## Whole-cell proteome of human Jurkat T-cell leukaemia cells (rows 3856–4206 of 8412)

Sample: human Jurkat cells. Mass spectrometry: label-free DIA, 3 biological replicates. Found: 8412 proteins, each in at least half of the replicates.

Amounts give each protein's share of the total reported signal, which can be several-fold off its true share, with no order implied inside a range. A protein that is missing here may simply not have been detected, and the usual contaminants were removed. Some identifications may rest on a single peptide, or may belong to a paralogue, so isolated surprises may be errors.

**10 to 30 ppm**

| Gene name | Accession | Protein name |
| --- | --- | --- |
| AASDH | Q4L235 | Beta-alanine-activating enzyme |
| ABHD12 | Q8N2K0 | Lysophosphatidylserine lipase ABHD12 |
| ABHD17B | Q5VST6 | Alpha/beta hydrolase domain-containing protein 17B |
| ABLIM1 | O14639 | Actin-binding LIM protein 1 |
| ACAA2 | P42765 | 3-ketoacyl-CoA thiolase, mitochondrial |
| ADAMTS13 | Q76LX8 | A disintegrin and metalloproteinase with thrombospondin motifs 13 |
| ADARB1 | P78563 | Double-stranded RNA-specific editase 1 |
| AHCTF1 | Q8WYP5 | Protein ELYS |
| ALDH16A1 | Q8IZ83 | Aldehyde dehydrogenase family 16 member A1 |
| ALG5 | Q9Y673 | Dolichyl-phosphate beta-glucosyltransferase |
| ANAPC5 | Q9UJX4 | Anaphase-promoting complex subunit 5 |
| ANKRD54 | Q6NXT1 | Ankyrin repeat domain-containing protein 54 |
| ANXA4 | P09525 | Annexin A4 |
| APOOL | Q6UXV4 | MICOS complex subunit MIC27 |
| ARB2A | Q8WUF8 | Cotranscriptional regulator ARB2A |
| ARFGEF2 | Q9Y6D5 | Brefeldin A-inhibited guanine nucleotide-exchange protein 2 |
| ARHGAP27 | Q6ZUM4 | Rho GTPase-activating protein 27 |
| ARIH2 | O95376 | E3 ubiquitin-protein ligase ARIH2 |
| ASL | P04424 | Argininosuccinate lyase |
| ATG13 | O75143 | Autophagy-related protein 13 |
| ATL2 | Q8NHH9 | Atlastin-2 |
| ATP2A1 | O14983 | Sarcoplasmic/endoplasmic reticulum calcium ATPase 1 |
| ATP6V0A2 | Q9Y487 | V-type proton ATPase 116 kDa subunit a 2 |
| ATXN7L3B | Q96GX2 | Ataxin-7-like protein 3B |
| AUH | Q13825 | Methylglutaconyl-CoA hydratase, mitochondrial |
| AURKA | O14965 | Aurora kinase A |
| BAD | Q92934 | Bcl2-associated agonist of cell death |
| BAG4 | O95429 | BAG family molecular chaperone regulator 4 |
| BCL7A | Q4VC05 | B-cell CLL/lymphoma 7 protein family member A |
| BET1 | O15155 | BET1 homolog |
| BIN1 | O00499 | Myc box-dependent-interacting protein 1 |
| BNIP1 | Q12981 | Vesicle transport protein SEC20 |
| BOD1L1 | Q8NFC6 | Biorientation of chromosomes in cell division protein 1-like 1 |
| BPHL | Q86WA6 | Serine hydrolase BPHL |
| BRD1 | O95696 | Bromodomain-containing protein 1 |
| C17orf75 | Q9HAS0 | Protein Njmu-R1 |
| C1D | Q13901 | Nuclear nucleic acid-binding protein C1D |
| C1orf52 | Q8N6N3 | UPF0690 protein C1orf52 |
| CD1A | P06126 | T-cell surface glycoprotein CD1a |
| CDC20 | Q12834 | Cell division cycle protein 20 homolog |
| CDC7 | O00311 | Cell division cycle 7-related protein kinase |
| CDK13 | Q14004 | Cyclin-dependent kinase 13 |
| CDK5RAP2 | Q96SN8 | CDK5 regulatory subunit-associated protein 2 |
| CEP170 | Q5SW79 | Centrosomal protein of 170 kDa |
| CEP44 | Q9C0F1 | Centrosomal protein of 44 kDa |
| CEP85 | Q6P2H3 | Centrosomal protein of 85 kDa |
| CHAC2 | Q8WUX2 | Glutathione-specific gamma-glutamylcyclotransferase 2 |
| CIT | O14578 | Citron Rho-interacting kinase |
| CLASRP | Q8N2M8 | CLK4-associating serine/arginine rich protein |
| CNOT11 | Q9UKZ1 | CCR4-NOT transcription complex subunit 11 |
| COA4 | Q9NYJ1 | Cytochrome c oxidase assembly factor 4 homolog, mitochondrial |
| COA7 | Q96BR5 | Cytochrome c oxidase assembly factor 7 |
| COG4 | Q9H9E3 | Conserved oligomeric Golgi complex subunit 4 |
| COG7 | P83436 | Conserved oligomeric Golgi complex subunit 7 |
| COMMD10 | Q9Y6G5 | COMM domain-containing protein 10 |
| COX11 | Q9Y6N1 | Cytochrome c oxidase assembly protein COX11, mitochondrial |
| COX19 | Q49B96 | Cytochrome c oxidase assembly protein COX19 |
| CRTC1 | Q6UUV9 | CREB-regulated transcription coactivator 1 |
| CSNK1E | P49674 | Casein kinase I isoform epsilon |
| CTSA | P10619 | Lysosomal protective protein |
| CUL2 | Q13617 | Cullin-2 |
| CUL5 | Q93034 | Cullin-5 |
| CYB5R1 | Q9UHQ9 | NADH-cytochrome b5 reductase 1 |
| DCAF5 | Q96JK2 | DDB1- and CUL4-associated factor 5 |
| DCP1B | Q8IZD4 | mRNA-decapping enzyme 1B |
| DCTD | P32321 | Deoxycytidylate deaminase |
| DENND1B | Q6P3S1 | DENN domain-containing protein 1B |
| DENND3 | E9PF32 | DENN domain-containing protein 3 |
| DHX33 | Q9H6R0 | ATP-dependent RNA helicase DHX33 |
| DIAPH2 | O60879 | Protein diaphanous homolog 2 |
| DMXL1 | Q9Y485 | DmX-like protein 1 |
| DNAAF10 | Q96MX6 | Dynein axonemal assembly factor 10 |
| DNAH12 | Q6ZR08 | Dynein axonemal heavy chain 12 |
| DOK3 | Q7L591 | Docking protein 3 |
| DSN1 | Q9H410 | Kinetochore-associated protein DSN1 homolog |
| DTD1 | Q8TEA8 | D-aminoacyl-tRNA deacylase 1 |
| DUSP12 | Q9UNI6 | Dual specificity protein phosphatase 12 |
| DYNLL2 | Q96FJ2 | Dynein light chain 2, cytoplasmic |
| E9PSI1 | E9PSI1 | Transmembrane 9 superfamily member |
| ECHDC3 | Q96DC8 | Enoyl-CoA hydratase domain-containing protein 3, mitochondrial |
| ECPAS | Q5VYK3 | Proteasome adapter and scaffold protein ECM29 |
| EIF2B2 | P49770 | Translation initiation factor eIF2B subunit beta |
| ELF2 | Q15723 | ETS-related transcription factor Elf-2 |
| ELP5 | Q8TE02 | Elongator complex protein 5 |
| EMC3 | Q9P0I2 | ER membrane protein complex subunit 3 |
| EP300 | Q09472 | Histone acetyltransferase p300 |
| EP400 | Q96L91 | E1A-binding protein p400 |
| EPHA7 | Q15375 | Ephrin type-A receptor 7 |
| EPN1 | Q9Y6I3 | Epsin-1 |
| ERAL1 | O75616 | GTPase Era, mitochondrial |
| ERCC4 | Q92889 | DNA repair endonuclease XPF |
| ERGIC2 | Q96RQ1 | Endoplasmic reticulum-Golgi intermediate compartment protein 2 |
| ERVK3-1 | B3KNS4 | Endogenous retrovirus group K3 member 1 |
| ESPL1 | Q14674 | Separin |
| EXOC8 | Q8IYI6 | Exocyst complex component 8 |
| EYA3 | Q99504 | Protein phosphatase EYA3 |
| FAM3A | P98173 | Protein FAM3A |
| FHL1 | Q13642 | Four and a half LIM domains protein 1 |
| FSAF1 | Q8NDD1 | 40S small subunit processome assembly factor 1 |
| FXR2 | P51116 | RNA-binding protein FXR2 |
| FXYD2 | P54710 | Sodium/potassium-transporting ATPase subunit gamma |
| GAA | P10253 | Lysosomal alpha-glucosidase |
| GFM2 | Q969S9 | Ribosome-releasing factor 2, mitochondrial |
| GIMAP7 | Q8NHV1 | GTPase IMAP family member 7 |
| GLMN | Q92990 | Glomulin |
| GMFG | O60234 | Glia maturation factor gamma |
| GNL3L | Q9NVN8 | Guanine nucleotide-binding protein-like 3-like protein |
| GOLGA4 | Q13439 | Golgin subfamily A member 4 |
| GOLM2 | Q6P4E1 | Protein GOLM2 |
| GPRASP3 | Q6PI77 | G protein-coupled receptor associated sorting protein 3 |
| GRK6 | P43250 | G protein-coupled receptor kinase 6 |
| GSPT2 | Q8IYD1 | Eukaryotic peptide chain release factor GTP-binding subunit ERF3B |
| HDHD3 | Q9BSH5 | Haloacid dehalogenase-like hydrolase domain-containing protein 3 |
| HERC2 | O95714 | E3 ubiquitin-protein ligase HERC2 |
| HERC4 | Q5GLZ8 | Probable E3 ubiquitin-protein ligase HERC4 |
| HIP1R | O75146 | Huntingtin-interacting protein 1-related protein |
| HIRA | P54198 | Protein HIRA |
| HMCES | Q96FZ2 | Abasic site processing protein HMCES |
| HS2ST1 | Q7LGA3 | Heparan sulfate 2-O-sulfotransferase 1 |
| HSF1 | Q00613 | Heat shock factor protein 1 |
| HSPA6 | P17066 | Heat shock 70 kDa protein 6 |
| HVCN1 | Q96D96 | Voltage-gated hydrogen channel 1 |
| IFIT5 | Q13325 | Interferon-induced protein with tetratricopeptide repeats 5 |
| IFITM3 | Q01628 | Interferon-induced transmembrane protein 3 |
| IKBKG | Q9Y6K9 | NF-kappa-B essential modulator |
| INO80E | Q8NBZ0 | INO80 complex subunit E |
| INTS1 | Q8N201 | Integrator complex subunit 1 |
| INTS4 | Q96HW7 | Integrator complex subunit 4 |
| INTS6 | Q9UL03 | Integrator complex subunit 6 |
| IRF2BPL | Q9H1B7 | Probable E3 ubiquitin-protein ligase IRF2BPL |
| ISCA2 | Q86U28 | Iron-sulfur cluster assembly 2 homolog, mitochondrial |
| ISG20L2 | Q9H9L3 | Interferon-stimulated 20 kDa exonuclease-like 2 |
| ITPRIP | Q8IWB1 | Inositol 1,4,5-trisphosphate receptor-interacting protein |
| JADE3 | Q92613 | Protein Jade-3 |
| KAT8 | Q9H7Z6 | Histone acetyltransferase KAT8 |
| KHDC4 | Q7Z7F0 | KH homology domain-containing protein 4 |
| KHDRBS3 | O75525 | KH domain-containing, RNA-binding, signal transduction-associated protein 3 |
| KIAA1143 | Q96AT1 | Uncharacterized protein KIAA1143 |
| KIAA2013 | Q8IYS2 | Uncharacterized protein KIAA2013 |
| KIF4A | O95239 | Chromosome-associated kinesin KIF4A |
| L1RE1 | Q9UN81 | LINE-1 retrotransposable element ORF1 protein |
| LDB1 | Q86U70 | LIM domain-binding protein 1 |
| LEMD3 | Q9Y2U8 | Inner nuclear membrane protein Man1 |
| LIG4 | P49917 | DNA ligase 4 |
| LIMA1 | Q9UHB6 | LIM domain and actin-binding protein 1 |
| LIMS1 | P48059 | LIM and senescent cell antigen-like-containing domain protein 1 |
| LIPA | P38571 | Lysosomal acid lipase/cholesteryl ester hydrolase |
| LLPH | Q9BRT6 | Protein LLP homolog |
| LNPK | Q9C0E8 | Endoplasmic reticulum junction formation protein lunapark |
| LONP2 | Q86WA8 | Lon protease homolog 2, peroxisomal |
| LRCH3 | Q96II8 | DISP complex protein LRCH3 |
| LRIF1 | Q5T3J3 | Ligand-dependent nuclear receptor-interacting factor 1 |
| LRRC20 | Q8TCA0 | Leucine-rich repeat-containing protein 20 |
| LRRFIP2 | Q9Y608 | Leucine-rich repeat flightless-interacting protein 2 |
| MARCHF5 | Q9NX47 | E3 ubiquitin-protein ligase MARCHF5 |
| MARK2 | E9PC69 | Non-specific serine/threonine protein kinase |
| MARS2 | Q96GW9 | Methionine--tRNA ligase, mitochondrial |
| MASTL | Q96GX5 | Serine/threonine-protein kinase greatwall |
| MEA1 | Q16626 | Male-enhanced antigen 1 |
| MEAF6 | Q9HAF1 | Chromatin modification-related protein MEAF6 |
| MED23 | Q9ULK4 | Mediator of RNA polymerase II transcription subunit 23 |
| MED29 | Q9NX70 | Mediator of RNA polymerase II transcription subunit 29 |
| MED6 | O75586 | Mediator of RNA polymerase II transcription subunit 6 |
| MED8 | Q96G25 | Mediator of RNA polymerase II transcription subunit 8 |
| METTL9 | Q9H1A3 | Protein-L-histidine N-pros-methyltransferase |
| MGME1 | Q9BQP7 | Mitochondrial genome maintenance exonuclease 1 |
| MID1IP1 | Q9NPA3 | Mid1-interacting protein 1 |
| MIEF1 | L0R8F8 | Mitochondrial ribosome and complex I assembly factor AltMIEF1 |
| MISP | Q8IVT2 | Mitotic interactor and substrate of PLK1 |
| MLF2 | Q15773 | Myeloid leukemia factor 2 |
| MNAT1 | P51948 | CDK-activating kinase assembly factor MAT1 |
| MOCS3 | O95396 | Adenylyltransferase and sulfurtransferase MOCS3 |
| MPHOSPH6 | Q99547 | M-phase phosphoprotein 6 |
| MRPL10 | Q7Z7H8 | Large ribosomal subunit protein uL10m |
| MRPL15 | Q9P015 | Large ribosomal subunit protein uL15m |
| MRPL22 | Q9NWU5 | Large ribosomal subunit protein uL22m |
| MRPL24 | Q96A35 | Large ribosomal subunit protein uL24m |
| MRPL48 | Q96GC5 | Large ribosomal subunit protein mL48 |
| MRPL49 | Q13405 | Large ribosomal subunit protein mL49 |
| MRPL57 | Q9BQC6 | Large ribosomal subunit protein mL63 |
| MRPS15 | P82914 | Small ribosomal subunit protein uS15m |
| MUL1 | Q969V5 | Mitochondrial ubiquitin ligase activator of NFKB 1 |
| MYCBP2 | O75592 | E3 ubiquitin-protein ligase MYCBP2 |
| MYL6B | P14649 | Myosin light chain 6B |
| MYO7B | Q6PIF6 | Unconventional myosin-VIIb |
| N4BP1 | O75113 | NEDD4-binding protein 1 |
| NAA35 | Q5VZE5 | N-alpha-acetyltransferase 35, NatC auxiliary subunit |
| NDC1 | Q9BTX1 | Nucleoporin NDC1 |
| NDRG1 | Q92597 | Protein NDRG1 |
| NDUFA11 | Q86Y39 | NADH dehydrogenase [ubiquinone] 1 alpha subcomplex subunit 11 |
| NDUFAF1 | Q9Y375 | Complex I intermediate-associated protein 30, mitochondrial |
| NDUFB1 | O75438 | NADH dehydrogenase [ubiquinone] 1 beta subcomplex subunit 1 |
| NDUFB7 | P17568 | NADH dehydrogenase [ubiquinone] 1 beta subcomplex subunit 7 |
| NDUFS5 | O43920 | NADH dehydrogenase [ubiquinone] iron-sulfur protein 5 |
| NDUFS7 | O75251 | NADH dehydrogenase [ubiquinone] iron-sulfur protein 7, mitochondrial |
| NDUFV3 | P56181 | NADH dehydrogenase [ubiquinone] flavoprotein 3, mitochondrial |
| NEB | H7C2D0 | Nebulin |
| NECAP1 | Q8NC96 | Adaptin ear-binding coat-associated protein 1 |
| NHEJ1 | Q9H9Q4 | Non-homologous end-joining factor 1 |
| NISCH | Q9Y2I1 | Nischarin |
| NME2P1 | O60361 | Putative nucleoside diphosphate kinase |
| NME4 | O00746 | Nucleoside diphosphate kinase, mitochondrial |
| NRP2 | O60462 | Neuropilin-2 |
| NT5C3B | Q969T7 | 7-methylguanosine phosphate-specific 5'-nucleotidase |
| NTHL1 | P78549 | Endonuclease III-like protein 1 |
| NUB1 | Q9Y5A7 | NEDD8 ultimate buster 1 |
| NUCKS1 | Q9H1E3 | Nuclear ubiquitous casein and cyclin-dependent kinase substrate 1 |
| NUDT10 | Q8NFP7 | Diphosphoinositol polyphosphate phosphohydrolase 3-alpha |
| NUDT11 | Q96G61 | Diphosphoinositol polyphosphate phosphohydrolase 3-beta |
| NUDT9 | Q9BW91 | ADP-ribose pyrophosphatase, mitochondrial |
| NUMB | P49757 | Protein numb homolog |
| NUP42 | O15504 | Nucleoporin NUP42 |
| OIP5 | O43482 | Protein Mis18-beta |
| ORC5 | O43913 | Origin recognition complex subunit 5 |
| OTUD4 | Q01804 | OTU domain-containing protein 4 |
| OXSM | Q9NWU1 | 3-oxoacyl-[acyl-carrier-protein] synthase, mitochondrial |
| PAK1IP1 | Q9NWT1 | p21-activated protein kinase-interacting protein 1 |
| PCIF1 | Q9H4Z3 | mRNA (2'-O-methyladenosine-N(6)-)-methyltransferase |
| PDIA5 | Q14554 | Protein disulfide-isomerase A5 |
| PDLIM2 | Q96JY6 | PDZ and LIM domain protein 2 |
| PDPK1 | O15530 | 3-phosphoinositide-dependent protein kinase 1 |
| PHC3 | Q8NDX5 | Polyhomeotic-like protein 3 |
| PHF10 | Q8WUB8 | PHD finger protein 10 |
| PHF3 | Q92576 | PHD finger protein 3 |
| PIP4K2B | P78356 | Phosphatidylinositol 5-phosphate 4-kinase type-2 beta |
| PIP4P1 | Q86T03 | Type 1 phosphatidylinositol 4,5-bisphosphate 4-phosphatase |
| PJA2 | O43164 | E3 ubiquitin-protein ligase Praja-2 |
| PLCG2 | P16885 | 1-phosphatidylinositol 4,5-bisphosphate phosphodiesterase gamma-2 |
| PLEKHF2 | Q9H8W4 | Pleckstrin homology domain-containing family F member 2 |
| PLXNA2 | O75051 | Plexin-A2 |
| POFUT1 | Q9H488 | GDP-fucose protein O-fucosyltransferase 1 |
| POLG | P54098 | DNA polymerase subunit gamma-1 |
| POLM | Q9NP87 | DNA-directed DNA/RNA polymerase mu |
| POLR2K | P53803 | DNA-directed RNA polymerases I, II, and III subunit RPABC4 |
| POLR2L | P62875 | DNA-directed RNA polymerases I, II, and III subunit RPABC5 |
| POMGNT2 | Q8NAT1 | Protein O-linked-mannose beta-1,4-N-acetylglucosaminyltransferase 2 |
| POP4 | O95707 | Ribonuclease P protein subunit p29 |
| POP7 | O75817 | Ribonuclease P protein subunit p20 |
| PPP1R14B | Q96C90 | Protein phosphatase 1 regulatory subunit 14B |
| PPP6R2 | O75170 | Serine/threonine-protein phosphatase 6 regulatory subunit 2 |
| PRC1 | O43663 | Protein regulator of cytokinesis 1 |
| PRMT3 | O60678 | Protein arginine N-methyltransferase 3 |
| PRUNE1 | Q86TP1 | Exopolyphosphatase PRUNE1 |
| PRXL2A | Q9BRX8 | Peroxiredoxin-like 2A |
| PSMG4 | Q5JS54 | Proteasome assembly chaperone 4 |
| PTGR3 | Q8N4Q0 | Prostaglandin reductase 3 |
| PXMP2 | Q9NR77 | Peroxisomal membrane protein 2 |
| RAB13 | P51153 | Ras-related protein Rab-13 |
| RAB24 | Q969Q5 | Ras-related protein Rab-24 |
| RAB27A | P51159 | Ras-related protein Rab-27A |
| RABAC1 | Q9UI14 | Prenylated Rab acceptor protein 1 |
| RABL3 | Q5HYI8 | Rab-like protein 3 |
| RALGAPB | Q86X10 | Ral GTPase-activating protein subunit beta |
| RAP1GAP2 | Q684P5 | Rap1 GTPase-activating protein 2 |
| RHOT2 | Q8IXI1 | Mitochondrial Rho GTPase 2 |
| RILPL2 | Q969X0 | RILP-like protein 2 |
| RIPK1 | Q13546 | Receptor-interacting serine/threonine-protein kinase 1 |
| RLIG1 | Q8N999 | RNA ligase 1 |
| RNF138 | Q8WVD3 | E3 ubiquitin-protein ligase RNF138 |
| RNF149 | Q8NC42 | E3 ubiquitin-protein ligase RNF149 |
| ROBO1 | Q9Y6N7 | Roundabout homolog 1 |
| RPAP1 | Q9BWH6 | RNA polymerase II-associated protein 1 |
| RPS19BP1 | Q86WX3 | Active regulator of SIRT1 |
| RRAGC | Q9HB90 | Ras-related GTP-binding protein C |
| SAP130 | Q9H0E3 | Histone deacetylase complex subunit SAP130 |
| SCAF8 | Q9UPN6 | SR-related and CTD-associated factor 8 |
| SCN2A | Q99250 | Sodium channel protein type 2 subunit alpha |
| SCRN2 | Q96FV2 | Secernin-2 |
| SCRN3 | Q0VDG4 | Secernin-3 |
| SDE2 | Q6IQ49 | Splicing regulator SDE2 |
| SDHAF4 | Q5VUM1 | Succinate dehydrogenase assembly factor 4, mitochondrial |
| SH2B3 | Q9UQQ2 | SH2B adapter protein 3 |
| SH2D7 | A6NKC9 | SH2 domain-containing protein 7 |
| SIGIRR | Q6IA17 | Single Ig IL-1-related receptor |
| SIVA1 | O15304 | Apoptosis regulatory protein Siva |
| SLC25A46 | Q96AG3 | Mitochondrial outer membrane protein SLC25A46 |
| SLC27A4 | Q6P1M0 | Long-chain fatty acid transport protein 4 |
| SLC35B2 | Q8TB61 | Adenosine 3'-phospho 5'-phosphosulfate transporter 1 |
| SLC38A9 | Q8NBW4 | Neutral amino acid transporter 9 |
| SLC4A7 | Q9Y6M7 | Sodium bicarbonate cotransporter 3 |
| SLFN11 | Q7Z7L1 | Schlafen family member 11 |
| SMN1 | Q16637 | Survival motor neuron protein |
| SMYD2 | Q9NRG4 | N-lysine methyltransferase SMYD2 |
| SPAG5 | Q96R06 | Sperm-associated antigen 5 |
| SPG21 | Q9NZD8 | Maspardin |
| SPR | P35270 | Sepiapterin reductase |
| SS18L2 | Q9UHA2 | SS18-like protein 2 |
| ST14 | Q9Y5Y6 | Suppressor of tumorigenicity 14 protein |
| STEEP1 | Q9H5V9 | STING ER exit protein |
| STK10 | O94804 | Serine/threonine-protein kinase 10 |
| SUDS3 | Q9H7L9 | Sin3 histone deacetylase corepressor complex component SDS3 |
| SYNRG | Q9UMZ2 | Synergin gamma |
| TAF12 | Q16514 | Transcription initiation factor TFIID subunit 12 |
| TAL1 | P17542 | T-cell acute lymphocytic leukemia protein 1 |
| TARBP1 | Q13395 | tRNA (guanosine(18)-2'-O)-methyltransferase TARBP1 |
| TBC1D10A | Q9BXI6 | TBC1 domain family member 10A |
| TBC1D10B | Q4KMP7 | TBC1 domain family member 10B |
| TBP | P20226 | TATA-box-binding protein |
| TCF25 | Q9BQ70 | Ribosome quality control complex subunit TCF25 |
| TCP11L1 | Q9NUJ3 | T-complex protein 11-like protein 1 |
| TELO2 | Q9Y4R8 | Telomere length regulation protein TEL2 homolog |
| THEMIS | Q8N1K5 | Protein THEMIS |
| TIMM23 | O14925 | Mitochondrial import inner membrane translocase subunit Tim23 |
| TIMMDC1 | Q9NPL8 | Complex I assembly factor TIMMDC1, mitochondrial |
| TMEM161A | Q9NX61 | Transmembrane protein 161A |
| TMEM245 | Q9H330 | Transmembrane protein 245 |
| TNS4 | Q8IZW8 | Tensin-4 |
| TOM1 | O60784 | Target of Myb1 membrane trafficking protein |
| TPMT | P51580 | Thiopurine S-methyltransferase |
| TRABD | Q9H4I3 | TraB domain-containing protein |
| TRAPPC12 | Q8WVT3 | Trafficking protein particle complex subunit 12 |
| TRIM26 | Q12899 | Tripartite motif-containing protein 26 |
| TRIM56 | Q9BRZ2 | E3 ubiquitin-protein ligase TRIM56 |
| TRMT5 | Q32P41 | tRNA (guanine(37)-N(1))-methyltransferase |
| TSC2 | P49815 | Tuberin |
| TSC22D4 | Q9Y3Q8 | TSC22 domain family protein 4 |
| TSPAN15 | O95858 | Tetraspanin-15 |
| TTF2 | Q9UNY4 | Transcription termination factor 2 |
| TXNL4A | P83876 | Thioredoxin-like protein 4A |
| UBE2G2 | P60604 | Ubiquitin-conjugating enzyme E2 G2 |
| UBE3C | Q15386 | Ubiquitin-protein ligase E3C |
| UBL7 | Q96S82 | Ubiquitin-like protein 7 |
| UBN1 | Q9NPG3 | Ubinuclein-1 |
| USE1 | Q9NZ43 | Vesicle transport protein USE1 |
| USP19 | O94966 | Ubiquitin carboxyl-terminal hydrolase 19 |
| USP48 | Q86UV5 | Ubiquitin carboxyl-terminal hydrolase 48 |
| VAMP5 | O95183 | Vesicle-associated membrane protein 5 |
| VASP | P50552 | Vasodilator-stimulated phosphoprotein |
| VCPIP1 | Q96JH7 | Deubiquitinating protein VCPIP1 |
| VPS13A | Q96RL7 | Intermembrane lipid transfer protein VPS13A |
| VPS33B | Q9H267 | Vacuolar protein sorting-associated protein 33B |
| VPS37B | Q9H9H4 | Vacuolar protein sorting-associated protein 37B |
| VPS72 | Q15906 | Vacuolar protein sorting-associated protein 72 homolog |
| VTI1B | Q9UEU0 | Vesicle transport through interaction with t-SNAREs homolog 1B |
| XPNPEP3 | Q9NQH7 | Xaa-Pro aminopeptidase 3 |
| XPO4 | Q9C0E2 | Exportin-4 |
| YEATS2 | Q9ULM3 | YEATS domain-containing protein 2 |
| YIPF6 | Q96EC8 | Protein YIPF6 |
| ZCRB1 | Q8TBF4 | Zinc finger CCHC-type and RNA-binding motif-containing protein 1 |
| ZDHHC4 | Q9NPG8 | Palmitoyltransferase ZDHHC4 |
| ZFAND6 | Q6FIF0 | AN1-type zinc finger protein 6 |
| ZMPSTE24 | O75844 | CAAX prenyl protease 1 homolog |
| ZMYND8 | Q9ULU4 | MYND-type zinc finger-containing chromatin reader ZMYND8 |
| ZNF135 | P52742 | Zinc finger protein 135 |
| ZNF148 | Q9UQR1 | Zinc finger protein 148 |
| ZNF280C | Q8ND82 | Zinc finger protein 280C |
| ZNF384 | Q8TF68 | Zinc finger protein 384 |
| ZNF597 | Q96LX8 | Zinc finger protein 597 |
| ZWILCH | Q9H900 | Protein zwilch homolog |
| ZYX | Q15942 | Zyxin |
| ZZZ3 | Q8IYH5 | ZZ-type zinc finger-containing protein 3 |